## Protein content of immortalized mouse bone marrow macrophages resolubilized in urea with 0.1% DDM (1 to 322 of 1932)

Macrophages from C57BL/6 mouse bone marrow were immortalized and grown without M-CSF, then lysed in a detergent buffer. Proteins were precipitated and redissolved in 8 M urea with 0.1% of the mild non-ionic detergent n-dodecyl-β-D-maltoside (DDM), which is meant to help recover hydrophobic and membrane proteins that are easily lost after precipitation. The proteins were then digested with trypsin and measured without labels.

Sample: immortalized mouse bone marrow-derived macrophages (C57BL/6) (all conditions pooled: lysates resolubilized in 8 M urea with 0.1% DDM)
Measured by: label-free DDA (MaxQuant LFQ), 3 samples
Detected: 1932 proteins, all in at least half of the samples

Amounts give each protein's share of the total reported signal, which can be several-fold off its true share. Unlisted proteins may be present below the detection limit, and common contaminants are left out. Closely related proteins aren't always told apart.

| rank | symbol | name | abundance (%) |
| --- | --- | --- | --- |
| 1 | Actb | Actin, cytoplasmic 1 | 3.9 |
| 2 | Aldoa | Fructose-bisphosphate aldolase A | 3.2 |
| 3 | Pkm | Pyruvate kinase PKM | 1.9 |
| 4 | Ppia | Peptidyl-prolyl cis-trans isomerase A | 1.8 |
| 5 | Gapdh | Glyceraldehyde-3-phosphate dehydrogenase | 1.8 |
| 6 | Vim | Vimentin | 1.3 |
| 7 | Esd | S-formylglutathione hydrolase | 1.2 |
| 8 | Prdx1 | Peroxiredoxin-1 | 1.2 |
| 9 | H1-3 | Histone H1.3 | 0.91 |
| 10 | Tkt | Transketolase | 0.83 |
| 11 | Tagln2 | Transgelin-2 | 0.79 |
| 12 | Rps19 | Small ribosomal subunit protein eS19 | 0.72 |
| 13 | Mdh2 | Malate dehydrogenase, mitochondrial | 0.71 |
| 14 | Rpl8 | Large ribosomal subunit protein uL2 | 0.7 |
| 15 | Gpi | Glucose-6-phosphate isomerase | 0.67 |
| 16 | Pdia3 | Protein disulfide-isomerase A3 | 0.64 |
| 17 | Pgam1 | Phosphoglycerate mutase 1 | 0.62 |
| 18 | Tuba1b | Tubulin alpha-1B chain | 0.6 |
| 19 | Coro1a | Coronin-1A | 0.6 |
| 20 | Ywhag | 14-3-3 protein gamma | 0.59 |
| 21 | Hspd1 | 60 kDa heat shock protein, mitochondrial | 0.59 |
| 22 | Eef1a1 | Elongation factor 1-alpha 1 | 0.59 |
| 23 | Hspa8 | Heat shock cognate 71 kDa protein | 0.57 |
| 24 | Tpi1 | Triosephosphate isomerase | 0.57 |
| 25 | Cfl1 | Cofilin-1 | 0.56 |
| 26 | Rpl13 | Large ribosomal subunit protein eL13 | 0.55 |
| 27 | Rps11 | Small ribosomal subunit protein uS17 | 0.54 |
| 28 | Eef2 | Elongation factor 2 | 0.49 |
| 29 | Hnrnpa2b1 | Heterogeneous nuclear ribonucleoproteins A2/B1 | 0.48 |
| 30 | Hcls1 | Hematopoietic lineage cell-specific protein | 0.46 |
| 31 | Tpm3-rs7 | Tropomyosin 3, related sequence 7 | 0.46 |
| 32 | Hsp90ab1 | Heat shock protein HSP 90-beta | 0.46 |
| 33 | Prdx4 | Peroxiredoxin-4 | 0.45 |
| 34 | Ran | GTP-binding nuclear protein Ran | 0.45 |
| 35 | Rack1 | Small ribosomal subunit protein RACK1 | 0.45 |
| 36 | Hnrnpa1 | Heterogeneous nuclear ribonucleoprotein A1 | 0.45 |
| 37 | Aldh2 | Aldehyde dehydrogenase, mitochondrial | 0.44 |
| 38 | Ywhah | 14-3-3 protein eta | 0.43 |
| 39 | Rpl7 | Large ribosomal subunit protein uL30 | 0.42 |
| 40 | Eif4a1 | Eukaryotic initiation factor 4A-I | 0.42 |
| 41 | Rpl3 | Large ribosomal subunit protein uL3 | 0.42 |
| 42 | H2bc3 | Histone H2B type 1-B | 0.42 |
| 43 | Atp5f1a | ATP synthase F(1) complex subunit alpha, mitochondrial | 0.4 |
| 44 | Taldo1 | Transaldolase | 0.4 |
| 45 | Rps20 | Small ribosomal subunit protein uS10 | 0.39 |
| 46 | Cap1 | Adenylyl cyclase-associated protein 1 | 0.38 |
| 47 | Pgk1 | Phosphoglycerate kinase 1 | 0.37 |
| 48 | Rpl28 | Large ribosomal subunit protein eL28 | 0.37 |
| 49 | Ywhaz | 14-3-3 protein zeta/delta | 0.36 |
| 50 | Rpl31 | Large ribosomal subunit protein eL31 | 0.35 |
| 51 | Msn | Moesin | 0.35 |
| 52 | Rpl11 | Large ribosomal subunit protein uL5 | 0.35 |
| 53 | Gpnmb | Transmembrane glycoprotein NMB | 0.35 |
| 54 | Rps2 | Small ribosomal subunit protein uS5 | 0.34 |
| 55 | Eno1 | Alpha-enolase | 0.34 |
| 56 | Lcp1 | Plastin-2 | 0.31 |
| 57 | Tubb5 | Tubulin beta-5 chain | 0.31 |
| 58 | Atp5f1b | ATP synthase F(1) complex catalytic subunit beta, mitochondrial | 0.31 |
| 59 | Hnrnpa3 | Heterogeneous nuclear ribonucleoprotein A3 | 0.3 |
| 60 | H1-4 | Histone H1.4 | 0.3 |
| 61 | Rps29 | Small ribosomal subunit protein uS14 | 0.3 |
| 62 | Rps6 | Small ribosomal subunit protein eS6 | 0.3 |
| 63 | Rps14 | Small ribosomal subunit protein uS11 | 0.29 |
| 64 | Rpl4 | Large ribosomal subunit protein uL4 | 0.28 |
| 65 | Npm1 | Nucleophosmin | 0.28 |
| 66 | Lmna | Prelamin-A/C | 0.28 |
| 67 | Rpl15 | Large ribosomal subunit protein eL15 | 0.27 |
| 68 | Dpysl2 | Dihydropyrimidinase-related protein 2 | 0.27 |
| 69 | Vcp | Transitional endoplasmic reticulum ATPase | 0.27 |
| 70 | Rpl35 | Large ribosomal subunit protein uL29 | 0.27 |
| 71 | Rpl6 | Large ribosomal subunit protein eL6 | 0.26 |
| 72 | Rps3a | Small ribosomal subunit protein eS1 | 0.26 |
| 73 | Rpl10/Rpl10l | Large ribosomal subunit protein uL16 | 0.26 |
| 74 | Psma1 | Proteasome subunit alpha type-1 | 0.26 |
| 75 | Anxa2 | Annexin A2 | 0.26 |
| 76 | Rpl29 | Large ribosomal subunit protein eL29 | 0.26 |
| 77 | Rps23 | Small ribosomal subunit protein uS12 | 0.25 |
| 78 | Ckb | Creatine kinase B-type | 0.25 |
| 79 | Eef1d | Elongation factor 1-delta | 0.25 |
| 80 | Hspa5 | Endoplasmic reticulum chaperone BiP | 0.25 |
| 81 | G6pdx | Glucose-6-phosphate 1-dehydrogenase X | 0.25 |
| 82 | Hspa9 | Stress-70 protein, mitochondrial | 0.25 |
| 83 | Ctsb | Cathepsin B | 0.24 |
| 84 | Kpnb1 | Importin subunit beta-1 | 0.24 |
| 85 | Ldha | L-lactate dehydrogenase A chain | 0.24 |
| 86 | Psma5 | Proteasome subunit alpha type-5 | 0.23 |
| 87 | Slc25a5 | ADP/ATP translocase 2 | 0.23 |
| 88 | Pfn1 | Profilin-1 | 0.23 |
| 89 | Arhgdia | Rho GDP-dissociation inhibitor 1 | 0.23 |
| 90 | Capg | Macrophage-capping protein | 0.22 |
| 91 | Rps8 | Small ribosomal subunit protein eS8 | 0.22 |
| 92 | Atp6v1a | V-type proton ATPase catalytic subunit A | 0.22 |
| 93 | Akr1a1 | Aldo-keto reductase family 1 member A1 | 0.22 |
| 94 | Ncl | Nucleolin | 0.22 |
| 95 | Efhd2 | EF-hand domain-containing protein D2 | 0.22 |
| 96 | H1-5 | Histone H1.5 | 0.22 |
| 97 | Rpl14 | Large ribosomal subunit protein eL14 | 0.22 |
| 98 | Vdac2 | Non-selective voltage-gated ion channel VDAC2 | 0.21 |
| 99 | Rpl21 | Large ribosomal subunit protein eL21 | 0.21 |
| 100 | Rps5 | Small ribosomal subunit protein uS7 | 0.21 |
| 101 | Anxa1 | Annexin A1 | 0.21 |
| 102 | Snx3 | Sorting nexin-3 | 0.21 |
| 103 | Hsp90b1 | Endoplasmin | 0.2 |
| 104 | Rpl27a | Large ribosomal subunit protein uL15 | 0.2 |
| 105 | Rpl18 | Large ribosomal subunit protein eL18 | 0.2 |
| 106 | Rpl26 | Large ribosomal subunit protein uL24 | 0.2 |
| 107 | Cd68 | Macrosialin | 0.2 |
| 108 | Rps25 | Small ribosomal subunit protein eS25 | 0.2 |
| 109 | Capza1 | F-actin-capping protein subunit alpha-1 | 0.2 |
| 110 | Shmt2 | Serine hydroxymethyltransferase, mitochondrial | 0.2 |
| 111 | Lyz2 | Lysozyme C-2 | 0.2 |
| 112 | Nme2 | Nucleoside diphosphate kinase B | 0.2 |
| 113 | Hmga2 | High mobility group protein HMGI-C | 0.19 |
| 114 | Lgals3 | Galectin-3 | 0.19 |
| 115 | Hspa4 | Heat shock 70 kDa protein 4 | 0.18 |
| 116 | Rpsa | Small ribosomal subunit protein uS2 | 0.18 |
| 117 | Sh3bgrl3 | SH3 domain-binding glutamic acid-rich-like protein 3 | 0.18 |
| 118 | Fcer1g | High affinity immunoglobulin epsilon receptor subunit gamma | 0.18 |
| 119 | Rpl32 | Large ribosomal subunit protein eL32 | 0.18 |
| 120 | Phgdh | D-3-phosphoglycerate dehydrogenase | 0.18 |
| 121 | Pgd | 6-phosphogluconate dehydrogenase, decarboxylating | 0.18 |
| 122 | Phb1 | Prohibitin 1 | 0.18 |
| 123 | Tubb4b | Tubulin beta-4B chain | 0.18 |
| 124 | Ywhaq | 14-3-3 protein theta | 0.18 |
| 125 | Lasp1 | LIM and SH3 domain protein 1 | 0.18 |
| 126 | Mif | Macrophage migration inhibitory factor | 0.17 |
| 127 | Actr3 | Actin-related protein 3 | 0.17 |
| 128 | Fth1 | Ferritin heavy chain | 0.17 |
| 129 | H1-2 | Histone H1.2 | 0.17 |
| 130 | Aldoc | Fructose-bisphosphate aldolase C | 0.17 |
| 131 | Ctsz | Cathepsin Z | 0.17 |
| 132 | Rps13 | Small ribosomal subunit protein uS15 | 0.17 |
| 133 | Rpl7a | Large ribosomal subunit protein eL8 | 0.17 |
| 134 | Hnrnpc | Heterogeneous nuclear ribonucleoproteins C1/C2 | 0.17 |
| 135 | Hnrnpu | Heterogeneous nuclear ribonucleoprotein U | 0.17 |
| 136 | Rps18 | Small ribosomal subunit protein uS13 | 0.16 |
| 137 | Eef1g | Elongation factor 1-gamma | 0.16 |
| 138 | Rps17 | Small ribosomal subunit protein eS17 | 0.16 |
| 139 | Rps28 | Small ribosomal subunit protein eS28 | 0.16 |
| 140 | Rpl18a | Large ribosomal subunit protein eL20 | 0.16 |
| 141 | Gsn | Gelsolin | 0.16 |
| 142 | Ube2v1 | Ubiquitin-conjugating enzyme E2 variant 1 | 0.16 |
| 143 | Rps4x | Small ribosomal subunit protein eS4 | 0.16 |
| 144 | Myh9 | Myosin-9 | 0.16 |
| 145 | Atp5po | ATP synthase peripheral stalk subunit OSCP, mitochondrial | 0.16 |
| 146 | Tpm3 | Tropomyosin alpha-3 chain | 0.16 |
| 147 | Hspe1 | 10 kDa heat shock protein, mitochondrial | 0.15 |
| 148 | Cltc | Clathrin heavy chain 1 | 0.15 |
| 149 | Serbp1 | SERPINE1 mRNA-binding protein 1 | 0.15 |
| 150 | Cct4 | T-complex protein 1 subunit delta | 0.15 |
| 151 | Ywhab | 14-3-3 protein beta/alpha | 0.15 |
| 152 | Ahnak | AHNAK nucleoprotein | 0.14 |
| 153 | Gdi2 | Rab GDP dissociation inhibitor beta | 0.14 |
| 154 | Arhgap45 | Rho GTPase-activating protein 45 | 0.14 |
| 155 | Pfkp | ATP-dependent 6-phosphofructokinase, platelet type | 0.14 |
| 156 | Rpl17 | Large ribosomal subunit protein uL22 | 0.14 |
| 157 | Cct8 | T-complex protein 1 subunit theta | 0.14 |
| 158 | Atp5pd | ATP synthase peripheral stalk subunit d, mitochondrial | 0.14 |
| 159 | Fabp5 | Fatty acid-binding protein 5 | 0.14 |
| 160 | H2ac12/H2ac11/H2ac4/… | Histone H2A type 1-H | 0.14 |
| 161 | Anxa5 | Annexin A5 | 0.14 |
| 162 | Hnrnpk | Heterogeneous nuclear ribonucleoprotein K | 0.14 |
| 163 | Psma6 | Proteasome subunit alpha type-6 | 0.13 |
| 164 | Aprt | Adenine phosphoribosyltransferase | 0.13 |
| 165 | Slc25a3 | Solute carrier family 25 member 3 | 0.13 |
| 166 | Atp6v1e1 | V-type proton ATPase subunit E 1 | 0.13 |
| 167 | Rpl19 | Large ribosomal subunit protein eL19 | 0.13 |
| 168 | Vars1 | Valine--tRNA ligase | 0.13 |
| 169 | Rap1b | Ras-related protein Rap-1b | 0.13 |
| 170 | Mtdh | Protein LYRIC | 0.13 |
| 171 | Rhog | Rho-related GTP-binding protein RhoG | 0.13 |
| 172 | Usp14 | Ubiquitin carboxyl-terminal hydrolase 14 | 0.13 |
| 173 | Rpl27 | Large ribosomal subunit protein eL27 | 0.13 |
| 174 | Phb2 | Prohibitin-2 | 0.13 |
| 175 | Hnrnpm | Heterogeneous nuclear ribonucleoprotein M | 0.12 |
| 176 | Cct6a | T-complex protein 1 subunit zeta | 0.12 |
| 177 | Actr2 | Actin-related protein 2 | 0.12 |
| 178 | Stom | Stomatin | 0.12 |
| 179 | Rps21 | Small ribosomal subunit protein eS21 | 0.12 |
| 180 | Rpl12 | Large ribosomal subunit protein uL11 | 0.12 |
| 181 | Rps16 | Small ribosomal subunit protein uS9 | 0.12 |
| 182 | Sec61b | Protein transport protein Sec61 subunit beta | 0.12 |
| 183 | Eprs1 | Bifunctional glutamate/proline--tRNA ligase | 0.12 |
| 184 | Vat1 | Synaptic vesicle membrane protein VAT-1 homolog | 0.12 |
| 185 | Cndp2 | Cytosolic non-specific dipeptidase | 0.11 |
| 186 | Rps3 | Small ribosomal subunit protein uS3 | 0.11 |
| 187 | Eef1b | Elongation factor 1-beta | 0.11 |
| 188 | Sfpq | Splicing factor, proline- and glutamine-rich | 0.11 |
| 189 | Rpl13a | Large ribosomal subunit protein uL13 | 0.11 |
| 190 | Cyrib | CYFIP-related Rac1 interactor B | 0.11 |
| 191 | Tln1 | Talin-1 | 0.11 |
| 192 | Rpl5 | Large ribosomal subunit protein uL18 | 0.11 |
| 193 | Rrbp1 | Ribosome-binding protein 1 | 0.11 |
| 194 | Snx5 | Sorting nexin-5 | 0.11 |
| 195 | Anxa3 | Annexin A3 | 0.11 |
| 196 | Atp5pb | ATP synthase peripheral stalk subunit b, mitochondrial | 0.11 |
| 197 | Cotl1 | Coactosin-like protein | 0.11 |
| 198 | Arpc4 | Actin-related protein 2/3 complex subunit 4 | 0.11 |
| 199 | Wdr1 | WD repeat-containing protein 1 | 0.11 |
| 200 | Tufm | Elongation factor Tu, mitochondrial | 0.11 |
| 201 | Snx2 | Sorting nexin-2 | 0.11 |
| 202 | Psma7 | Proteasome subunit alpha type-7 | 0.11 |
| 203 | Rnh1 | Ribonuclease inhibitor | 0.1 |
| 204 | Atic | Bifunctional purine biosynthesis protein ATIC | 0.1 |
| 205 | Hint1 | Adenosine 5'-monophosphoramidase HINT1 | 0.1 |
| 206 | Eif3i | Eukaryotic translation initiation factor 3 subunit I | 0.1 |
| 207 | Ddx5 | Probable ATP-dependent RNA helicase DDX5 | 0.1 |
| 208 | Atp6v1b2 | V-type proton ATPase subunit B, brain isoform | 0.1 |
| 209 | Rpl24 | Large ribosomal subunit protein eL24 | 0.1 |
| 210 | Tpp1 | Tripeptidyl-peptidase 1 | 0.1 |
| 211 | Pgm1 | Phosphoglucomutase-1 | 0.1 |
| 212 | Rps10 | Small ribosomal subunit protein eS10 | 0.1 |
| 213 | Blvrb | Flavin reductase (NADPH) | 0.1 |
| 214 | Slc25a11 | Mitochondrial 2-oxoglutarate/malate carrier protein | 0.1 |
| 215 | Mthfd1 | C-1-tetrahydrofolate synthase, cytoplasmic | 0.099 |
| 216 | Srsf6 | Serine/arginine-rich splicing factor 6 | 0.099 |
| 217 | Eif3a | Eukaryotic translation initiation factor 3 subunit A | 0.098 |
| 218 | Arpc1b | Actin-related protein 2/3 complex subunit 1B | 0.098 |
| 219 | Ddx3x/D1Pas1 | ATP-dependent RNA helicase DDX3X | 0.097 |
| 220 | Coro1b | Coronin-1B | 0.097 |
| 221 | Snd1 | Staphylococcal nuclease domain-containing protein 1 | 0.096 |
| 222 | Ddx39b | Spliceosome RNA helicase Ddx39b | 0.095 |
| 223 | P4hb | Protein disulfide-isomerase | 0.095 |
| 224 | Rpl30 | Large ribosomal subunit protein eL30 | 0.093 |
| 225 | Ywhae | 14-3-3 protein epsilon | 0.092 |
| 226 | Ctsd | Cathepsin D | 0.092 |
| 227 | Bzw1 | eIF5-mimic protein 2 | 0.092 |
| 228 | Uqcrc2 | Cytochrome b-c1 complex subunit 2, mitochondrial | 0.091 |
| 229 | Rpn1 | Dolichyl-diphosphooligosaccharide--protein glycosyltransferase subunit 1 | 0.091 |
| 230 | Mtatp8 | ATP synthase F(0) complex subunit 8 | 0.091 |
| 231 | Rtn4 | Reticulon-4 | 0.091 |
| 232 | Mthfd1l | Monofunctional C1-tetrahydrofolate synthase, mitochondrial | 0.091 |
| 233 | Hsp90aa1 | Heat shock protein HSP 90-alpha | 0.09 |
| 234 | Anxa4 | Annexin A4 | 0.089 |
| 235 | Cox6c | Cytochrome c oxidase subunit 6C | 0.088 |
| 236 | Rpl23a | Large ribosomal subunit protein uL23 | 0.088 |
| 237 | Hexb | Beta-hexosaminidase subunit beta | 0.087 |
| 238 | Psat1 | Phosphoserine aminotransferase | 0.086 |
| 239 | Fau | Ubiquitin-like FUBI-ribosomal protein eS30 fusion protein | 0.085 |
| 240 | Got2 | Aspartate aminotransferase, mitochondrial | 0.085 |
| 241 | Ctsa | Lysosomal protective protein | 0.084 |
| 242 | Cat | Catalase | 0.084 |
| 243 | Rpl9 | Large ribosomal subunit protein uL6 | 0.084 |
| 244 | Impdh2 | Inosine-5'-monophosphate dehydrogenase 2 | 0.084 |
| 245 | Aco2 | Aconitate hydratase, mitochondrial | 0.083 |
| 246 | Eif3b | Eukaryotic translation initiation factor 3 subunit B | 0.083 |
| 247 | Idh2 | Isocitrate dehydrogenase [NADP], mitochondrial | 0.083 |
| 248 | Lap3 | Cytosol aminopeptidase | 0.082 |
| 249 | Canx | Calnexin | 0.082 |
| 250 | Tpd52 | Tumor protein D52 | 0.082 |
| 251 | Akr1b1 | Aldo-keto reductase family 1 member B1 | 0.081 |
| 252 | Rpl34 | Large ribosomal subunit protein eL34 | 0.08 |
| 253 | Rps24 | Small ribosomal subunit protein eS24 | 0.08 |
| 254 | Pnp | Purine nucleoside phosphorylase | 0.079 |
| 255 | Khsrp | Far upstream element-binding protein 2 | 0.079 |
| 256 | Cct7 | T-complex protein 1 subunit eta | 0.079 |
| 257 | Rpl38 | Large ribosomal subunit protein eL38 | 0.079 |
| 258 | Pa2g4 | Proliferation-associated protein 2G4 | 0.078 |
| 259 | Grpel1 | GrpE protein homolog 1, mitochondrial | 0.078 |
| 260 | Nme1 | Nucleoside diphosphate kinase A | 0.078 |
| 261 | Rps27 | Small ribosomal subunit protein eS27 | 0.077 |
| 262 | Rab5c | Ras-related protein Rab-5C | 0.077 |
| 263 | Paics | Bifunctional phosphoribosylaminoimidazole carboxylase/phosphoribosylaminoimidazole succinocarboxamide synthetase | 0.077 |
| 264 | Vdac1 | Non-selective voltage-gated ion channel VDAC1 | 0.077 |
| 265 | Rps7 | Small ribosomal subunit protein eS7 | 0.076 |
| 266 | Psmc4 | 26S proteasome regulatory subunit 6B | 0.075 |
| 267 | Psmb6 | Proteasome subunit beta type-6 | 0.074 |
| 268 | Capzb | F-actin-capping protein subunit beta | 0.074 |
| 269 | Atp5mf | ATP synthase F(0) complex subunit f, mitochondrial | 0.073 |
| 270 | Cct5 | T-complex protein 1 subunit epsilon | 0.073 |
| 271 | Cdv3 | Protein CDV3 | 0.073 |
| 272 | Cct3 | T-complex protein 1 subunit gamma | 0.073 |
| 273 | Gsto1 | Glutathione S-transferase omega-1 | 0.072 |
| 274 | Atp1a1 | Sodium/potassium-transporting ATPase subunit alpha-1 | 0.072 |
| 275 | Cst3 | Cystatin-C | 0.071 |
| 276 | Park7 | Parkinson disease protein 7 homolog | 0.07 |
| 277 | Sdha | Succinate dehydrogenase [ubiquinone] flavoprotein subunit, mitochondrial | 0.07 |
| 278 | Naa50 | N-alpha-acetyltransferase 50 | 0.07 |
| 279 | Ak2 | Adenylate kinase 2, mitochondrial | 0.069 |
| 280 | Septin7 | Septin-7 | 0.069 |
| 281 | Pcna | Proliferating cell nuclear antigen | 0.069 |
| 282 | Rab11b/Rab11a | Ras-related protein Rab-11B | 0.068 |
| 283 | Psma2 | Proteasome subunit alpha type-2 | 0.068 |
| 284 | Serpinb6 | Serpin B6 | 0.068 |
| 285 | Iqgap1 | Ras GTPase-activating-like protein IQGAP1 | 0.068 |
| 286 | Snrpd3 | Small nuclear ribonucleoprotein Sm D3 | 0.068 |
| 287 | Glud1 | Glutamate dehydrogenase 1, mitochondrial | 0.068 |
| 288 | Rps12 | Small ribosomal subunit protein eS12 | 0.068 |
| 289 | Pck2 | Phosphoenolpyruvate carboxykinase [GTP], mitochondrial | 0.067 |
| 290 | Vamp8 | Vesicle-associated membrane protein 8 | 0.067 |
| 291 | Ifitm3 | Interferon-induced transmembrane protein 3 | 0.066 |
| 292 | Acadl | Long-chain specific acyl-CoA dehydrogenase, mitochondrial | 0.066 |
| 293 | Calr | Calreticulin | 0.066 |
| 294 | Rpl22 | Large ribosomal subunit protein eL22 | 0.066 |
| 295 | Tars1 | Threonine--tRNA ligase 1, cytoplasmic | 0.066 |
| 296 | Rpl10a | Large ribosomal subunit protein uL1 | 0.066 |
| 297 | Prdx5 | Peroxiredoxin-5, mitochondrial | 0.065 |
| 298 | Cdk4 | Cyclin-dependent kinase 4 | 0.065 |
| 299 | Acaa1a/Acaa1b | 3-ketoacyl-CoA thiolase A, peroxisomal | 0.065 |
| 300 | Vwa5a | von Willebrand factor A domain-containing protein 5A | 0.065 |
| 301 | Idh3a | Isocitrate dehydrogenase [NAD] subunit alpha, mitochondrial | 0.064 |
| 302 | Tcp1 | T-complex protein 1 subunit alpha | 0.064 |
| 303 | Mtap | S-methyl-5'-thioadenosine phosphorylase | 0.063 |
| 304 | Got1 | Aspartate aminotransferase, cytoplasmic | 0.063 |
| 305 | H4c1 | Histone H4 | 0.062 |
| 306 | Naca | Nascent polypeptide-associated complex subunit alpha, muscle-specific form | 0.062 |
| 307 | Cox4i1 | Cytochrome c oxidase subunit 4 isoform 1, mitochondrial | 0.062 |
| 308 | H3-3a/H3c2/H3c1/… | Histone H3.3 | 0.062 |
| 309 | Rpl35a | Large ribosomal subunit protein eL33 | 0.062 |
| 310 | Rhoa | Transforming protein RhoA | 0.061 |
| 311 | Eif4a3 | Eukaryotic initiation factor 4A-III | 0.061 |
| 312 | Hmgb1 | High mobility group protein B1 | 0.061 |
| 313 | Pdcd6ip | Programmed cell death 6-interacting protein | 0.061 |
| 314 | Atp6v1g1 | V-type proton ATPase subunit G 1 | 0.061 |
| 315 | Ehd4 | EH domain-containing protein 4 | 0.06 |
| 316 | Mdh1 | Malate dehydrogenase, cytoplasmic | 0.06 |
| 317 | Uba1 | Ubiquitin-like modifier-activating enzyme 1 | 0.06 |
| 318 | Khdrbs1 | KH domain-containing, RNA-binding, signal transduction-associated protein 1 | 0.06 |
| 319 | Rpl23 | Large ribosomal subunit protein uL14 | 0.059 |
| 320 | Flna | Filamin-A | 0.059 |
| 321 | Vps26a | Vacuolar protein sorting-associated protein 26A | 0.059 |
| 322 | Dync1i2 | Cytoplasmic dynein 1 intermediate chain 2 | 0.059 |

Cytoskeletal actin, glycolytic enzymes such as aldolase A, pyruvate kinase and GAPDH, and ribosomal proteins lead the list, as expected for cultured cells. Haematopoietic proteins such as coronin-1A and HCLS1 rank high, in line with the macrophage origin.